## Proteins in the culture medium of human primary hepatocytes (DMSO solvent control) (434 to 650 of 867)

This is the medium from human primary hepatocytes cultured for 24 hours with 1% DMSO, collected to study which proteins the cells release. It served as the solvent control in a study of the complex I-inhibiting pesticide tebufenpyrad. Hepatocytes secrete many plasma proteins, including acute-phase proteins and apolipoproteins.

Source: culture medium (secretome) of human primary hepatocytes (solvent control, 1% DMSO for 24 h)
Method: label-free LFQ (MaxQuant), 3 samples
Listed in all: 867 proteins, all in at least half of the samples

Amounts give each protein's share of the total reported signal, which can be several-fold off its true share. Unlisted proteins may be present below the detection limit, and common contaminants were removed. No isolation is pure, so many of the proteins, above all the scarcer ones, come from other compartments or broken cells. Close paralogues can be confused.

| Rank | Gene | Accession | Protein | Abundance (%) | Known location |
| --- | --- | --- | --- | --- | --- |
| 434 | PPIF | P30405 | Peptidyl-prolyl cis-trans isomerase F, mitochondrial | 0.022 | mitochondrion |
| 435 | RACK1 | P63244 | Small ribosomal subunit protein RACK1 | 0.022 | cell membrane and cytoplasm |
| 436 | RPS11 | P62280 | Small ribosomal subunit protein uS17 | 0.022 | cytoplasm and nucleus |
| 437 | TUBB4B/TUBB4A | P68371 | Tubulin beta-4B chain | 0.022 | cytoplasm and cytoskeleton |
| 438 | ANG | P03950 | Angiogenin | 0.022 | secreted and nucleus |
| 439 | XDH | P47989 | Xanthine dehydrogenase/oxidase | 0.022 | cytoplasm and peroxisome |
| 440 | FAHD2A/FAHD2B | Q96GK7 | Oxaloacetate tautomerase FAHD2A, mitochondrial | 0.022 | mitochondrion |
| 441 | AMDHD1 | Q96NU7 | Probable imidazolonepropionase | 0.022 |  |
| 442 | PCBP1 | Q15365 | Poly(rC)-binding protein 1 | 0.022 | nucleus and cytoplasm |
| 443 | TUBA1B | P68363 | Tubulin alpha-1B chain | 0.021 | cytoplasm and cytoskeleton |
| 444 | RNH1 | P13489 | Ribonuclease inhibitor | 0.021 | cytoplasm and nucleus |
| 445 | GALE | Q14376 | UDP-glucose 4-epimerase | 0.021 |  |
| 446 | RPL6 | Q02878 | Large ribosomal subunit protein eL6 | 0.021 | cytoplasm and cytosol |
| 447 | ACSM2B | Q68CK6 | Acyl-coenzyme A synthetase ACSM2B, mitochondrial | 0.021 | mitochondrion |
| 448 | HNRNPA1/HNRNPA1L2 | P09651 | Heterogeneous nuclear ribonucleoprotein A1 | 0.021 | nucleus and cytoplasm |
| 449 | HEBP2 | Q9Y5Z4 | Heme-binding protein 2 | 0.021 | cytoplasm and mitochondrion |
| 450 | RPS21 | P63220 | Small ribosomal subunit protein eS21 | 0.021 | cytoplasm and cytosol |
| 451 | YWHAB | P31946 | 14-3-3 protein beta/alpha | 0.021 | cytoplasm and melanosome |
| 452 | SPTBN1 | Q01082 | Spectrin beta chain, non-erythrocytic 1 | 0.02 | cytoplasm and cytoskeleton |
| 453 | NUTF2 | P61970 | Nuclear transport factor 2 | 0.02 | cytoplasm and cytosol |
| 454 | CLTC | Q00610 | Clathrin heavy chain 1 | 0.02 | cytoplasmic vesicle membrane and membrane |
| 455 | PC | P11498 | Pyruvate carboxylase, mitochondrial | 0.02 | mitochondrion |
| 456 | RPS2 | P15880 | Small ribosomal subunit protein uS5 | 0.02 | cytoplasm and nucleus |
| 457 | RPL5 | P46777 | Large ribosomal subunit protein uL18 | 0.02 | cytoplasm and nucleus |
| 458 | IVD | P26440 | Isovaleryl-CoA dehydrogenase, mitochondrial | 0.02 | mitochondrion |
| 459 | LRRC59 | Q96AG4 | Leucine-rich repeat-containing protein 59 | 0.02 | microsome membrane and endoplasmic reticulum |
| 460 | PSMB3 | P49720 | Proteasome subunit beta type-3 | 0.02 | cytoplasm and nucleus |
| 461 | PTBP1 | P26599 | Polypyrimidine tract-binding protein 1 | 0.02 | nucleus |
| 462 | GCLC | P48506 | Glutamate--cysteine ligase catalytic subunit | 0.02 |  |
| 463 | BPHL | Q86WA6 | Serine hydrolase BPHL | 0.02 | mitochondrion |
| 464 | ST6GAL1 | P15907 | Beta-galactoside alpha-2,6-sialyltransferase 1 | 0.02 | Golgi and secreted |
| 465 | SEC23A | Q15436 | Protein transport protein Sec23A | 0.02 | cytoplasmic vesicle and copii-coated vesicle membrane |
| 466 | ARPC1A | Q92747 | Actin-related protein 2/3 complex subunit 1A | 0.02 | cytoplasm and cytoskeleton |
| 467 | PCMT1 | P22061 | Protein-L-isoaspartate(D-aspartate) O-methyltransferase | 0.02 | cytoplasm and cytosol |
| 468 | BDH2 | Q9BUT1 | Dehydrogenase/reductase SDR family member 6 | 0.02 | cytoplasm |
| 469 | SDHA | P31040 | Succinate dehydrogenase [ubiquinone] flavoprotein subunit, mitochondrial | 0.02 | mitochondrion |
| 470 | NADK2 | Q4G0N4 | NAD kinase 2, mitochondrial | 0.02 | mitochondrion |
| 471 | HADHA | P40939 | Trifunctional enzyme subunit alpha, mitochondrial | 0.02 | mitochondrion |
| 472 | HNRNPC/HNRNPCL1/HNRNPCL3/… | P07910 | Heterogeneous nuclear ribonucleoproteins C1/C2 | 0.019 | nucleus |
| 473 | BDH1 | Q02338 | D-beta-hydroxybutyrate dehydrogenase, mitochondrial | 0.019 | mitochondrion |
| 474 | IQGAP2 | Q13576 | Ras GTPase-activating-like protein IQGAP2 | 0.019 |  |
| 475 | SUOX | P51687 | Sulfite oxidase, mitochondrial | 0.019 | mitochondrion |
| 476 | TIMP1 | P01033 | Metalloproteinase inhibitor 1 | 0.019 | secreted |
| 477 | HNMT | P50135 | Histamine N-methyltransferase | 0.019 | cytoplasm |
| 478 | SPR | P35270 | Sepiapterin reductase | 0.019 | cytoplasm |
| 479 | GSTK1 | Q9Y2Q3 | Glutathione S-transferase kappa 1 | 0.019 | peroxisome |
| 480 | DNPEP | Q9ULA0 | Aspartyl aminopeptidase | 0.019 | cytoplasm |
| 481 | VDAC1 | P21796 | Non-selective voltage-gated ion channel VDAC1 | 0.019 | mitochondrion and cell membrane |
| 482 | PEPD | P12955 | Xaa-Pro dipeptidase | 0.019 |  |
| 483 | RPS7 | P62081 | Small ribosomal subunit protein eS7 | 0.019 | cytoplasm and cytoskeleton |
| 484 | LTA4H | P09960 | Leukotriene A-4 hydrolase | 0.019 | cytoplasm |
| 485 | PPP2R1A | P30153 | Serine/threonine-protein phosphatase 2A 65 kDa regulatory subunit A alpha isoform | 0.019 | cytoplasm and nucleus |
| 486 | FKBP2 | P26885 | Peptidyl-prolyl cis-trans isomerase FKBP2 | 0.019 | endoplasmic reticulum |
| 487 | GALK1 | P51570 | Galactokinase | 0.019 |  |
| 488 | CAPZA1 | P52907 | F-actin-capping protein subunit alpha-1 | 0.019 | cytoplasm and cytoskeleton |
| 489 | PROC | P04070 | Vitamin K-dependent protein C | 0.019 | secreted and Golgi |
| 490 | APEX1 | P27695 | DNA repair nuclease/redox regulator APEX1 | 0.019 | nucleus and nucleolus |
| 491 | TMT1A | Q9H8H3 | Thiol S-methyltransferase TMT1A | 0.018 | lipid droplet and endoplasmic reticulum |
| 492 | SERPIND1 | P05546 | Heparin cofactor 2 | 0.018 |  |
| 493 | PDLIM1 | O00151 | PDZ and LIM domain protein 1 | 0.018 | cytoplasm and cytoskeleton |
| 494 | RPL4 | P36578 | Large ribosomal subunit protein uL4 | 0.018 | cytoplasm |
| 495 | GLRX | P35754 | Glutaredoxin-1 | 0.018 | cytoplasm |
| 496 | H2AC11/H2AC14/H2AJ/… | P0C0S8 | Histone H2A type 1 | 0.018 | nucleus and chromosome |
| 497 | SEC13 | P55735 | Protein SEC13 homolog | 0.018 | cytoplasmic vesicle and copii-coated vesicle membrane |
| 498 | C8A | P07357 | Complement component C8 alpha chain | 0.018 | secreted and target cell membrane |
| 499 | CSRP1 | P21291 | Cysteine and glycine-rich protein 1 | 0.018 | nucleus |
| 500 | MIX23 | Q4VC31 | Protein MIX23 | 0.018 |  |
| 501 | AK3 | Q9UIJ7 | GTP:AMP phosphotransferase AK3, mitochondrial | 0.018 | mitochondrion |
| 502 | SFPQ | P23246 | Splicing factor, proline- and glutamine-rich | 0.018 | nucleus and cytoplasm |
| 503 | ACO2 | Q99798 | Aconitate hydratase, mitochondrial | 0.018 | mitochondrion |
| 504 | HADHB | P55084 | Trifunctional enzyme subunit beta, mitochondrial | 0.018 | mitochondrion and endoplasmic reticulum |
| 505 | ALDOA | P04075 | Fructose-bisphosphate aldolase A | 0.017 | cytoplasm and myofibril |
| 506 | COPA | P53621 | Coatomer subunit alpha | 0.017 | cytoplasm and Golgi |
| 507 | GALM | Q96C23 | Galactose mutarotase | 0.017 | cytoplasm |
| 508 | RPL30 | P62888 | Large ribosomal subunit protein eL30 | 0.017 | cytoplasm |
| 509 | APRT | P07741 | Adenine phosphoribosyltransferase | 0.017 | cytoplasm |
| 510 | RPS10/RPS10P5 | P46783 | Small ribosomal subunit protein eS10 | 0.017 | cytoplasm and nucleus |
| 511 | FKBP3 | Q00688 | Peptidyl-prolyl cis-trans isomerase FKBP3 | 0.017 | nucleus |
| 512 | ALDH5A1 | P51649 | Succinate-semialdehyde dehydrogenase, mitochondrial | 0.017 | mitochondrion |
| 513 | SARS1 | P49591 | Serine--tRNA ligase, cytoplasmic | 0.017 | cytoplasm and nucleus |
| 514 | ALDOC | P09972 | Fructose-bisphosphate aldolase C | 0.017 |  |
| 515 | ACADS | P16219 | Short-chain specific acyl-CoA dehydrogenase, mitochondrial | 0.017 | mitochondrion |
| 516 | ERH | P84090 | Enhancer of rudimentary homolog | 0.017 | nucleus |
| 517 | ACADM | P11310 | Medium-chain specific acyl-CoA dehydrogenase, mitochondrial | 0.017 | mitochondrion |
| 518 | ALDH4A1 | P30038 | Delta-1-pyrroline-5-carboxylate dehydrogenase, mitochondrial | 0.017 | mitochondrion |
| 519 | SLC27A5 | Q9Y2P5 | Long-chain fatty acid transport protein 5 | 0.017 | endoplasmic reticulum and microsome |
| 520 | ASGR1 | P07306 | Asialoglycoprotein receptor 1 | 0.017 | membrane and secreted |
| 521 | PCBD1 | P61457 | Pterin-4-alpha-carbinolamine dehydratase | 0.016 | cytoplasm and nucleus |
| 522 | CCT7 | Q99832 | T-complex protein 1 subunit eta | 0.016 | cytoplasm |
| 523 | MAOB | P27338 | Amine oxidase [flavin-containing] B | 0.016 | mitochondrion |
| 524 | CZIB | Q9NWV4 | CXXC motif containing zinc binding protein | 0.016 |  |
| 525 | UGT2B4 | P06133 | UDP-glucuronosyltransferase 2B4 | 0.016 | endoplasmic reticulum |
| 526 | SUCLG1 | P53597 | Succinate--CoA ligase [ADP/GDP-forming] subunit alpha, mitochondrial | 0.016 | mitochondrion |
| 527 | IGF2 | P01344 | Insulin-like growth factor 2 | 0.016 | secreted |
| 528 | ATP5PO | P48047 | ATP synthase peripheral stalk subunit OSCP, mitochondrial | 0.016 | mitochondrion |
| 529 | CAPZB | P47756 | F-actin-capping protein subunit beta | 0.016 | cytoplasm and cytoskeleton |
| 530 | RPS19 | P39019 | Small ribosomal subunit protein eS19 | 0.016 | cytoplasm and nucleus |
| 531 | CCT4 | P50991 | T-complex protein 1 subunit delta | 0.016 | cytoplasm and melanosome |
| 532 | EEF1D | P29692 | Elongation factor 1-delta | 0.016 | nucleus |
| 533 | CFHR1 | Q03591 | Complement factor H-related protein 1 | 0.016 | secreted |
| 534 | APOA5 | Q6Q788 | Apolipoprotein A-V | 0.016 | secreted and early endosome |
| 535 | ACADVL | P49748 | Very long-chain specific acyl-CoA dehydrogenase, mitochondrial | 0.016 | mitochondrion |
| 536 | NANS | Q9NR45 | N-acetylneuraminate-9-phosphate synthase | 0.016 |  |
| 537 | PDLIM5 | Q96HC4 | PDZ and LIM domain protein 5 | 0.016 | postsynaptic density and presynapse |
| 538 | MACROH2A1/MACROH2A2 | O75367 | Core histone macro-H2A.1 | 0.016 | nucleus and chromosome |
| 539 | FMO3 | P31513 | Flavin-containing monooxygenase 3 | 0.015 | microsome membrane and endoplasmic reticulum |
| 540 | ISOC2 | Q96AB3 | Isochorismatase domain-containing protein 2 | 0.015 | cytoplasm and nucleus |
| 541 | CCT8 | P50990 | T-complex protein 1 subunit theta | 0.015 | cytoplasm and cytoskeleton |
| 542 | RPL18 | Q07020 | Large ribosomal subunit protein eL18 | 0.015 | cytoplasm and cytosol |
| 543 | CCT3 | P49368 | T-complex protein 1 subunit gamma | 0.015 | cytoplasm |
| 544 | CAP1 | Q01518 | Adenylyl cyclase-associated protein 1 | 0.015 | cell membrane |
| 545 | GNPNAT1 | Q96EK6 | Glucosamine 6-phosphate N-acetyltransferase | 0.015 | Golgi and endosome membrane |
| 546 | PGLS | O95336 | 6-phosphogluconolactonase | 0.015 | cytoplasm |
| 547 | RPS4X | P62701 | Small ribosomal subunit protein eS4, X isoform | 0.015 | cytoplasm and nucleus |
| 548 | AGMAT | Q9BSE5 | Guanidino acid hydrolase, mitochondrial | 0.015 | mitochondrion |
| 549 | TKT | P29401 | Transketolase | 0.015 |  |
| 550 | BPNT1 | O95861 | 3'(2'),5'-bisphosphate nucleotidase 1 | 0.015 |  |
| 551 | TTC36 | A6NLP5 | Tetratricopeptide repeat protein 36 | 0.015 |  |
| 552 | CCT5 | P48643 | T-complex protein 1 subunit epsilon | 0.015 | cytoplasm and cytoskeleton |
| 553 | RPL22 | P35268 | Large ribosomal subunit protein eL22 | 0.015 | cytoplasm |
| 554 | UBE2N/UBE2NL | P61088 | Ubiquitin-conjugating enzyme E2 N | 0.015 | nucleus and cytoplasm |
| 555 | GCDH | Q92947 | Glutaryl-CoA dehydrogenase, mitochondrial | 0.015 | mitochondrion |
| 556 | OPLAH | O14841 | 5-oxoprolinase | 0.015 | cytoplasm and cytosol |
| 557 | PPA1 | Q15181 | Inorganic pyrophosphatase | 0.015 | cytoplasm |
| 558 | UFM1 | P61960 | Ubiquitin-fold modifier 1 | 0.015 | nucleus and cytoplasm |
| 559 | YWHAQ | P27348 | 14-3-3 protein theta | 0.015 | cytoplasm |
| 560 | F9 | P00740 | Coagulation factor IX | 0.015 | secreted |
| 561 | GGH | Q92820 | Gamma-glutamyl hydrolase | 0.015 | secreted and extracellular space |
| 562 | CCT6A | P40227 | T-complex protein 1 subunit zeta | 0.015 | cytoplasm |
| 563 | HRG | P04196 | Histidine-rich glycoprotein | 0.015 | secreted |
| 564 | SLC25A5 | P05141 | ADP/ATP translocase 2 | 0.015 | mitochondrion and membrane |
| 565 | RPS15 | P62841 | Small ribosomal subunit protein uS19 | 0.014 | cytoplasm |
| 566 | RPL7A | P62424 | Large ribosomal subunit protein eL8 | 0.014 | cytoplasm |
| 567 | HSPA9 | P38646 | Stress-70 protein, mitochondrial | 0.014 | mitochondrion and nucleus |
| 568 | AHNAK | Q09666 | Neuroblast differentiation-associated protein AHNAK | 0.014 | nucleus |
| 569 | SLC2A2 | P11168 | Solute carrier family 2, facilitated glucose transporter member 2 | 0.014 | cell membrane |
| 570 | H6PD | O95479 | GDH/6PGL endoplasmic bifunctional protein | 0.014 | endoplasmic reticulum |
| 571 | SEPHS2 | Q99611 | Selenide, water dikinase 2 | 0.014 |  |
| 572 | NNMT | P40261 | Nicotinamide N-methyltransferase | 0.014 | cytoplasm |
| 573 | SARDH | Q9UL12 | Sarcosine dehydrogenase, mitochondrial | 0.014 | mitochondrion |
| 574 | CYP2C8 | P10632 | Cytochrome P450 2C8 | 0.014 | endoplasmic reticulum and microsome membrane |
| 575 | ACTR2 | P61160 | Actin-related protein 2 | 0.014 | cytoplasm and cytoskeleton |
| 576 | RPS13 | P62277 | Small ribosomal subunit protein uS15 | 0.014 | cytoplasm and nucleus |
| 577 | RPS26/RPS26P11 | P62854 | Small ribosomal subunit protein eS26 | 0.014 | cytoplasm and cytosol |
| 578 | ALDH3A2 | P51648 | Aldehyde dehydrogenase family 3 member A2 | 0.014 | microsome membrane and endoplasmic reticulum |
| 579 | RAD23B | P54727 | UV excision repair protein RAD23 homolog B | 0.014 | nucleus and cytoplasm |
| 580 | SERPINA6 | P08185 | Corticosteroid-binding globulin | 0.014 | secreted |
| 581 | SDC4 | P31431 | Syndecan-4 | 0.014 | membrane and secreted |
| 582 | CALM3/CALM2/CALM1 | P0DP25 | Calmodulin-3 | 0.014 | cytoplasm and cytoskeleton |
| 583 | RPS28 | P62857 | Small ribosomal subunit protein eS28 | 0.014 | cytoplasm and cytosol |
| 584 | COX7A2 | P14406 | Cytochrome c oxidase subunit 7A2, mitochondrial | 0.014 | mitochondrion |
| 585 | CYP2E1 | P05181 | Cytochrome P450 2E1 | 0.013 | endoplasmic reticulum and microsome membrane |
| 586 | RDX | P35241 | Radixin | 0.013 | cell membrane and cytoplasm |
| 587 | PSMB8 | P28062 | Proteasome subunit beta type-8 | 0.013 | cytoplasm and nucleus |
| 588 | ACTR3 | P61158 | Actin-related protein 3 | 0.013 | cytoplasm and cytoskeleton |
| 589 | HNRNPA3 | P51991 | Heterogeneous nuclear ribonucleoprotein A3 | 0.013 | nucleus |
| 590 | SEC22B | O75396 | Vesicle-trafficking protein SEC22b | 0.013 | endoplasmic reticulum and Golgi |
| 591 | SCCPDH | Q8NBX0 | Saccharopine dehydrogenase-like oxidoreductase | 0.013 |  |
| 592 | NNT | Q13423 | NAD(P) transhydrogenase, mitochondrial | 0.013 | mitochondrion |
| 593 | UBE2V2/UBE2V1 | Q15819 | Ubiquitin-conjugating enzyme E2 variant 2 | 0.013 |  |
| 594 | CTSZ | Q9UBR2 | Cathepsin Z | 0.013 | lysosome |
| 595 | DPP3 | Q9NY33 | Dipeptidyl peptidase 3 | 0.013 | cytoplasm and cytosol |
| 596 | ECHDC1 | Q9NTX5 | Ethylmalonyl-CoA decarboxylase | 0.013 | cytoplasm and cytosol |
| 597 | RPS14 | P62263 | Small ribosomal subunit protein uS11 | 0.013 | cytoplasm and nucleus |
| 598 | RHOA/RHOC | P61586 | Transforming protein RhoA | 0.013 | cell membrane and cytoplasm |
| 599 | PDXK | O00764 | Pyridoxal kinase | 0.013 | cytoplasm and cytosol |
| 600 | RAN | P62826 | GTP-binding nuclear protein Ran | 0.013 | nucleus and cytoplasm |
| 601 | ANXA5 | P08758 | Annexin A5 | 0.013 |  |
| 602 | LGALS3BP | Q08380 | Galectin-3-binding protein | 0.013 | secreted and extracellular space |
| 603 | TCP1 | P17987 | T-complex protein 1 subunit alpha | 0.013 | cytoplasm and cytosol |
| 604 | TFPI | P10646 | Tissue factor pathway inhibitor | 0.013 | secreted and microsome membrane |
| 605 | CFHR2 | P36980 | Complement factor H-related protein 2 | 0.013 | secreted |
| 606 | PABPC1 | P11940 | Polyadenylate-binding protein 1 | 0.012 | cytoplasm and stress granule |
| 607 | NIPSNAP1 | Q9BPW8 | Protein NipSnap homolog 1 | 0.012 | mitochondrion |
| 608 | ARPC2 | O15144 | Actin-related protein 2/3 complex subunit 2 | 0.012 | cytoplasm and cytoskeleton |
| 609 | FAHD1 | Q6P587 | Oxaloacetate tautomerase FAHD1, mitochondrial | 0.012 | mitochondrion and cytoplasm |
| 610 | PCYT2 | Q99447 | Ethanolamine-phosphate cytidylyltransferase | 0.012 |  |
| 611 | DHTKD1 | Q96HY7 | 2-oxoadipate dehydrogenase complex component E1 | 0.012 | mitochondrion |
| 612 | DDX39B/DDX39A | Q13838 | Spliceosome RNA helicase DDX39B | 0.012 | nucleus and cytoplasm |
| 613 | ARPC4 | P59998 | Actin-related protein 2/3 complex subunit 4 | 0.012 | cytoplasm and cytoskeleton |
| 614 | SND1 | Q7KZF4 | Staphylococcal nuclease domain-containing protein 1 | 0.012 | cytoplasm and nucleus |
| 615 | RPL8 | P62917 | Large ribosomal subunit protein uL2 | 0.012 | cytoplasm |
| 616 | CS | O75390 | Citrate synthase, mitochondrial | 0.012 | mitochondrion |
| 617 | COX5B | P10606 | Cytochrome c oxidase subunit 5B, mitochondrial | 0.012 | mitochondrion |
| 618 | TPP2 | P29144 | Tripeptidyl-peptidase 2 | 0.012 | cytoplasm and nucleus |
| 619 | STIP1 | P31948 | Stress-induced-phosphoprotein 1 | 0.012 | cytoplasm and nucleus |
| 620 | PA2G4 | Q9UQ80 | Proliferation-associated protein 2G4 | 0.012 | cytoplasm and nucleus |
| 621 | HNRNPAB | Q99729 | Heterogeneous nuclear ribonucleoprotein A/B | 0.012 | nucleus and cytoplasm |
| 622 | HSD11B1 | P28845 | 11-beta-hydroxysteroid dehydrogenase 1 | 0.012 | endoplasmic reticulum |
| 623 | CTNNA1 | P35221 | Catenin alpha-1 | 0.012 | cytoplasm and cytoskeleton |
| 624 | HSD17B10 | Q99714 | 3-hydroxyacyl-CoA dehydrogenase type-2 | 0.012 | mitochondrion |
| 625 | HSD17B6 | O14756 | 17-beta-hydroxysteroid dehydrogenase type 6 | 0.011 | microsome membrane and early endosome membrane |
| 626 | RPL10 | P27635 | Large ribosomal subunit protein uL16 | 0.011 | cytoplasm |
| 627 | ENTPD5 | O75356 | Nucleoside diphosphate phosphatase ENTPD5 | 0.011 | endoplasmic reticulum and secreted |
| 628 | EIF6 | P56537 | Eukaryotic translation initiation factor 6 | 0.011 | cytoplasm and nucleus |
| 629 | AADAT | Q8N5Z0 | Kynurenine/alpha-aminoadipate aminotransferase, mitochondrial | 0.011 | mitochondrion |
| 630 | PCCA | P05165 | Propionyl-CoA carboxylase alpha chain, mitochondrial | 0.011 | mitochondrion |
| 631 | LASP1 | Q14847 | LIM and SH3 domain protein 1 | 0.011 | cytoplasm and cell cortex |
| 632 | CLYBL | Q8N0X4 | Citramalyl-CoA lyase, mitochondrial | 0.011 | mitochondrion |
| 633 | RPL3 | P39023 | Large ribosomal subunit protein uL3 | 0.011 | nucleus and nucleolus |
| 634 | RPL7 | P18124 | Large ribosomal subunit protein uL30 | 0.011 | cytoplasm |
| 635 | ACOX1 | Q15067 | Peroxisomal acyl-coenzyme A oxidase 1 | 0.011 | peroxisome |
| 636 | PECR | Q9BY49 | Peroxisomal trans-2-enoyl-CoA reductase | 0.011 | peroxisome |
| 637 | PRG4 | Q92954 | Proteoglycan 4 | 0.011 | secreted |
| 638 | ARF3/ARF1 | P61204 | ADP-ribosylation factor 3 | 0.011 | Golgi and cytoplasm |
| 639 | ECI2 | O75521 | Enoyl-CoA delta isomerase 2 | 0.011 | mitochondrion and peroxisome |
| 640 | HSD17B8 | Q92506 | (3R)-3-hydroxyacyl-CoA dehydrogenase | 0.011 | mitochondrion |
| 641 | GLDC | P23378 | Glycine dehydrogenase (decarboxylating), mitochondrial | 0.011 | mitochondrion |
| 642 | DPYD | Q12882 | Dihydropyrimidine dehydrogenase [NADP(+)] | 0.011 | cytoplasm |
| 643 | SOD2 | P04179 | Superoxide dismutase [Mn], mitochondrial | 0.011 | mitochondrion |
| 644 | PGM3 | O95394 | Phosphoacetylglucosamine mutase | 0.011 |  |
| 645 | TXNRD2 | Q9NNW7 | Thioredoxin reductase 2, mitochondrial | 0.011 | mitochondrion |
| 646 | LMAN1 | P49257 | Protein ERGIC-53 | 0.011 | endoplasmic reticulum and Golgi |
| 647 | FKBP4 | Q02790 | Peptidyl-prolyl cis-trans isomerase FKBP4 | 0.011 | cytoplasm and cytosol |
| 648 | RAB11A/RAB11B | P62491 | Ras-related protein Rab-11A | 0.011 | cell membrane and endosome membrane |
| 649 | EML4 | Q9HC35 | Echinoderm microtubule-associated protein-like 4 | 0.011 | cytoplasm and cytoskeleton |
| 650 | ALDH1B1 | P30837 | Aldehyde dehydrogenase X, mitochondrial | 0.011 | mitochondrion |